Title: mdt-30 Glutamine/asparagine-rich protein mdt-30, Caenorhabditis elegans [P34428]

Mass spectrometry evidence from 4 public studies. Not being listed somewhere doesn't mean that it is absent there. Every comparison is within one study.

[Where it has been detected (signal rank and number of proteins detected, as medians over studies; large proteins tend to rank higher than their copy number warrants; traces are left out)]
  young adult [rank 2600 of 4900 (1 study)]

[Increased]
  whole Caenorhabditis elegans worms | ufd-3 mutant vs wild type | 1.6× (n=3)
  whole adult C. elegans worms | day 5 vs day 1 of adulthood, wild type | 1.7× (n=4)
  whole adult C. elegans worms | day 15 vs day 1 of adulthood, wild type | 1.7× (n=4)

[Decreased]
  insoluble fraction of lysate from non-synchronized hsp-17 deletion Caenorhabditis elegans heated at 37 °C | added Sip1 vs no added chaperone | 2.6× (n=4)